# Mus musculus Arrestin domain-containing protein 2 (Arrdc2)

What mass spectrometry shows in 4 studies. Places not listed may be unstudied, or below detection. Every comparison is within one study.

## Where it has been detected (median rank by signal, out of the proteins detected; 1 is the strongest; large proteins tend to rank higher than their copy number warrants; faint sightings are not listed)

- peritoneal fluid | rank 60 of 160 (1 study)
- saliva | rank 410 of 2700 (1 study)

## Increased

- bleomycin (21 days) vs PBS, in wild type, in lung of adult C57BL/6J mice: 2.3x (n=3)

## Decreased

- late 1-cell embryo vs MII oocyte, in mouse oocytes and preimplantation embryos: quantified only in MII oocyte (n=3)
- Adh5 knockout vs wild type, both bleomycin-treated, in lung of adult C57BL/6J mice: 1.7x (n=3)